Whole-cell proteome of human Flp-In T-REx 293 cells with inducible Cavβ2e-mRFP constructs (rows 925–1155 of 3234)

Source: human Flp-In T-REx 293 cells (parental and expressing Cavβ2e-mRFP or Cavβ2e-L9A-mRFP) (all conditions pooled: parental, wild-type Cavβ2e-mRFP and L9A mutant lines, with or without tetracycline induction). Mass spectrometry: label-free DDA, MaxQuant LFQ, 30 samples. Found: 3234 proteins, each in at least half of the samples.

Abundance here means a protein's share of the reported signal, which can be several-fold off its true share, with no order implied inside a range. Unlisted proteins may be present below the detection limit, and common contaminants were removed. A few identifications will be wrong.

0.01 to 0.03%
- ABCD3 ATP-binding cassette sub-family D member 3
- ACTN1 Alpha-actinin-1
- ACTR1B Beta-centractin
- ADK Adenosine kinase
- ADRM1 Proteasomal ubiquitin receptor ADRM1
- AK1 Adenylate kinase isoenzyme 1
- ALDH2 Aldehyde dehydrogenase, mitochondrial
- ALDH5A1 Succinate-semialdehyde dehydrogenase, mitochondrial
- ALDH9A1 4-trimethylaminobutyraldehyde dehydrogenase
- AP2M1 AP-2 complex subunit mu
- APMAP Adipocyte plasma membrane-associated protein
- ARPC5 Actin-related protein 2/3 complex subunit 5
- ASS1 Argininosuccinate synthase
- ATAD3A ATPase family AAA domain-containing protein 3A
- ATP2A2 Sarcoplasmic/endoplasmic reticulum calcium ATPase 2
- ATP2B1 Plasma membrane calcium-transporting ATPase 1
- ATXN10 Ataxin-10
- BCAP31 B-cell receptor-associated protein 31
- BOP1 Ribosome biogenesis protein BOP1
- BPNT1 3'(2'),5'-bisphosphate nucleotidase 1
- BYSL Bystin
- CD2AP CD2-associated protein
- CDC5L Cell division cycle 5-like protein
- CFL2 Cofilin-2
- CHCHD2/CHCHD2P9 Coiled-coil-helix-coiled-coil-helix domain-containing protein 2
- CHD4 Chromodomain-helicase-DNA-binding protein 4
- CHERP Calcium homeostasis endoplasmic reticulum protein
- CHID1 Chitinase domain-containing protein 1
- CIAPIN1 Anamorsin
- CLTB Clathrin light chain B
- CLUH Clustered mitochondria protein homolog
- CMBL Carboxymethylenebutenolidase homolog
- CNN3 Calponin-3
- CNP 2',3'-cyclic-nucleotide 3'-phosphodiesterase
- COASY Bifunctional coenzyme A synthase
- COPE Coatomer subunit epsilon
- COPG1 Coatomer subunit gamma-1
- COPG2 Coatomer subunit gamma-2
- COPS2 COP9 signalosome complex subunit 2
- COPS4 COP9 signalosome complex subunit 4
- COPS6 COP9 signalosome complex subunit 6
- COX7A2 Cytochrome c oxidase subunit 7A2, mitochondrial
- CRYZ Quinone oxidoreductase
- CSTB Cystatin-B
- CTSB Cathepsin B
- CTSD Cathepsin D
- CUL2 Cullin-2
- CYC1 Cytochrome c1, heme protein, mitochondrial
- CZIB CXXC motif containing zinc binding protein
- DCTN2 Dynactin subunit 2
- DDX20 Probable ATP-dependent RNA helicase DDX20
- DDX42 ATP-dependent RNA helicase DDX42
- DDX47 Probable ATP-dependent RNA helicase DDX47
- DENR Density-regulated protein
- DFFA DNA fragmentation factor subunit alpha
- DHFR Dihydrofolate reductase
- DKC1 H/ACA ribonucleoprotein complex subunit DKC1
- DLAT Dihydrolipoyllysine-residue acetyltransferase component of pyruvate dehydrogenase complex, mitochondrial
- DNAJC7 DnaJ homolog subfamily C member 7
- DNM2 Dynamin-2
- DPYSL3 Dihydropyrimidinase-related protein 3
- EBNA1BP2 Probable rRNA-processing protein EBP2
- EDC3 Enhancer of mRNA-decapping protein 3
- EEF1E1 Eukaryotic translation elongation factor 1 epsilon-1
- EIF2B4 Translation initiation factor eIF2B subunit delta
- EIF2S2 Eukaryotic translation initiation factor 2 subunit 2
- EIF3J Eukaryotic translation initiation factor 3 subunit J
- EIF4EBP1 Eukaryotic translation initiation factor 4E-binding protein 1
- EIF4G3 Eukaryotic translation initiation factor 4 gamma 3
- ELAC2 Zinc phosphodiesterase ELAC protein 2
- EMC1 ER membrane protein complex subunit 1
- ENOPH1 Enolase-phosphatase E1
- ENY2 Transcription and mRNA export factor ENY2
- ESYT1 Extended synaptotagmin-1
- ETFB Electron transfer flavoprotein subunit beta
- FAM50A Protein FAM50A
- FAM98B Protein FAM98B
- FDFT1 Squalene synthase
- FKBP10 Peptidyl-prolyl cis-trans isomerase FKBP10
- FKBP5 Peptidyl-prolyl cis-trans isomerase FKBP5
- FXR1 RNA-binding protein FXR1
- G6PD Glucose-6-phosphate 1-dehydrogenase
- GIT1 ARF GTPase-activating protein GIT1
- GLA Alpha-galactosidase A
- GNL3 Guanine nucleotide-binding protein-like 3
- GNPNAT1 Glucosamine 6-phosphate N-acetyltransferase
- GRHPR Glyoxylate reductase/hydroxypyruvate reductase
- GRWD1 Glutamate-rich WD repeat-containing protein 1
- HEATR1 HEAT repeat-containing protein 1
- HMGB3 High mobility group protein B3
- HMGN1 Non-histone chromosomal protein HMG-14
- IDE Insulin-degrading enzyme
- IGF2BP3 Insulin-like growth factor 2 mRNA-binding protein 3
- IPO9 Importin-9
- IQGAP1 Ras GTPase-activating-like protein IQGAP1
- IRF2BP2 Interferon regulatory factor 2-binding protein 2
- ISOC1 Isochorismatase domain-containing protein 1
- LAMP2 Lysosome-associated membrane glycoprotein 2
- LAMTOR5 Ragulator complex protein LAMTOR5
- LMAN1 Protein ERGIC-53
- LRRC47 Leucine-rich repeat-containing protein 47
- LSM4 U6 snRNA-associated Sm-like protein LSm4
- MANF Mesencephalic astrocyte-derived neurotrophic factor
- MAP1LC3B/MAP1LC3B2/MAP1LC3A Microtubule-associated protein 1 light chain 3 beta
- MAT2B Methionine adenosyltransferase 2 subunit beta
- MBNL1/MBNL2 Muscleblind-like protein 1
- MCMBP Mini-chromosome maintenance complex-binding protein
- METAP1 Methionine aminopeptidase 1
- MICOS13 MICOS complex subunit MIC13
- MIPEP Mitochondrial intermediate peptidase
- MMS19 MMS19 nucleotide excision repair protein homolog
- MTCH2 Mitochondrial carrier homolog 2
- NAA50 N-alpha-acetyltransferase 50
- NCAPD2 Condensin complex subunit 1
- NCBP1 Nuclear cap-binding protein subunit 1
- NDUFA11 NADH dehydrogenase [ubiquinone] 1 alpha subcomplex subunit 11
- NDUFA9 NADH dehydrogenase [ubiquinone] 1 alpha subcomplex subunit 9, mitochondrial
- NENF Neudesin
- NIP7 60S ribosome subunit biogenesis protein NIP7 homolog
- NSDHL Sterol-4-alpha-carboxylate 3-dehydrogenase, decarboxylating
- NSFL1C NSFL1 cofactor p47
- NUBP2 Cytosolic Fe-S cluster assembly factor NUBP2
- NUDT19 Acyl-coenzyme A diphosphatase NUDT19
- NUP205 Nuclear pore complex protein Nup205
- NUP50 Nuclear pore complex protein Nup50
- OXSR1 Serine/threonine-protein kinase OSR1
- PAFAH1B1 Platelet-activating factor acetylhydrolase IB subunit beta
- PCNP PEST proteolytic signal-containing nuclear protein
- PDAP1 28 kDa heat- and acid-stable phosphoprotein
- PDCD4 Programmed cell death protein 4
- PDHB Pyruvate dehydrogenase E1 component subunit beta, mitochondrial
- PDIA4 Protein disulfide-isomerase A4
- PDS5A Sister chromatid cohesion protein PDS5 homolog A
- PFDN1 Prefoldin subunit 1
- PGAM5 Serine/threonine-protein phosphatase PGAM5, mitochondrial
- PGM1 Phosphoglucomutase-1
- PGM2 Phosphopentomutase
- PMPCB Mitochondrial-processing peptidase subunit beta
- POLR2H DNA-directed RNA polymerases I, II, and III subunit RPABC3
- PPP1R14B Protein phosphatase 1 regulatory subunit 14B
- PPP2R1B Serine/threonine-protein phosphatase 2A 65 kDa regulatory subunit A beta isoform
- PPP5C Serine/threonine-protein phosphatase 5
- PPP6C Serine/threonine-protein phosphatase 6 catalytic subunit
- PRKAR1A cAMP-dependent protein kinase type I-alpha regulatory subunit
- PRPS2 Ribose-phosphate pyrophosphokinase 2
- PSMD6 26S proteasome non-ATPase regulatory subunit 6
- PSME1 Proteasome activator complex subunit 1
- PSMF1 Proteasome inhibitor PI31 subunit
- PSPC1 Paraspeckle component 1
- PTPN11 Tyrosine-protein phosphatase non-receptor type 11
- PURA Transcriptional activator protein Pur-alpha
- QARS1 Glutamine--tRNA ligase
- RAB14 Ras-related protein Rab-14
- RAB1B Ras-related protein Rab-1B
- RAB5C Ras-related protein Rab-5C
- RAB8A Ras-related protein Rab-8A
- RAD23A UV excision repair protein RAD23 homolog A
- RAE1 mRNA export factor RAE1
- RAP1B/RAP1BL Ras-related protein Rap-1b
- RAVER1 Ribonucleoprotein PTB-binding 1
- RBM25 RNA-binding protein 25
- RDX Radixin
- RECQL ATP-dependent DNA helicase Q1
- RFC4 Replication factor C subunit 4
- RFC5 Replication factor C subunit 5
- RNASEH2C Ribonuclease H2 subunit C
- RO60 RNA-binding protein RO60
- RPN1 Dolichyl-diphosphooligosaccharide--protein glycosyltransferase subunit 1
- RPN2 Dolichyl-diphosphooligosaccharide--protein glycosyltransferase subunit 2
- SCAF4 SR-related and CTD-associated factor 4
- SCAMP3 Secretory carrier-associated membrane protein 3
- SEC23B Protein transport protein Sec23B
- SEC23IP SEC23-interacting protein
- SEC24C Protein transport protein Sec24C
- SEC31A Protein transport protein Sec31A
- SEPHS1 Selenide, water dikinase 1
- SF3B6 Splicing factor 3B subunit 6
- SGTA Small glutamine-rich tetratricopeptide repeat-containing protein alpha
- SH3BGRL3 SH3 domain-binding glutamic acid-rich-like protein 3
- SLC1A5 Neutral amino acid transporter B(0)
- SLC25A1 Tricarboxylate transport protein, mitochondrial
- SLC25A3 Solute carrier family 25 member 3
- SLIRP SRA stem-loop-interacting RNA-binding protein, mitochondrial
- SMAP Small acidic protein
- SMC3 Structural maintenance of chromosomes protein 3
- SMN1 Survival motor neuron protein
- SNW1 SNW domain-containing protein 1
- SOD2 Superoxide dismutase [Mn], mitochondrial
- SON Protein SON
- SORD Sorbitol dehydrogenase
- SRPK1 SRSF protein kinase 1
- SRRT Serrate RNA effector molecule homolog
- SRSF11 Serine/arginine-rich splicing factor 11
- SRSF5 Serine/arginine-rich splicing factor 5
- SRSF6 Serine/arginine-rich splicing factor 6
- STRBP Spermatid perinuclear RNA-binding protein
- SUCLG1 Succinate--CoA ligase [ADP/GDP-forming] subunit alpha, mitochondrial
- TFAM Transcription factor A, mitochondrial
- TFRC Transferrin receptor protein 1
- THOC2 THO complex subunit 2
- THOC6 THO complex subunit 6
- TIAL1 Nucleolysin TIAR
- TK1 Thymidine kinase, cytosolic
- TMA7/TMA7B Translation machinery-associated protein 7
- TNPO3 Transportin-3
- TOMM7 Mitochondrial import receptor subunit TOM7 homolog
- TOMM70 Mitochondrial import receptor subunit TOM70
- TOP2A DNA topoisomerase 2-alpha
- TPP2 Tripeptidyl-peptidase 2
- TPR Nucleoprotein TPR
- TRIM25 E3 ubiquitin/ISG15 ligase TRIM25
- TRIP6 Thyroid receptor-interacting protein 6
- TRMT112 Multifunctional methyltransferase subunit TRM112-like protein
- TSNAX Translin-associated protein X
- TUBG1/TUBG2 Tubulin gamma-1 chain
- TXLNA Alpha-taxilin
- UBA3 NEDD8-activating enzyme E1 catalytic subunit
- UBQLN1 Ubiquilin-1
- UFM1 Ubiquitin-fold modifier 1
- UMPS Uridine 5'-monophosphate synthase
- UPF1 Regulator of nonsense transcripts 1
- USO1 General vesicular transport factor p115
- USP9X Ubiquitin carboxyl-terminal hydrolase 9X
- VRK1 Serine/threonine-protein kinase VRK1
- WDR12 Ribosome biogenesis protein WDR12
- WDR5 WD repeat-containing protein 5
- XPNPEP1 Xaa-Pro aminopeptidase 1
- XPO7 Exportin-7
- XRN2 5'-3' exoribonuclease 2
- YARS2 Tyrosine--tRNA ligase, mitochondrial
- ZNF326 DBIRD complex subunit ZNF326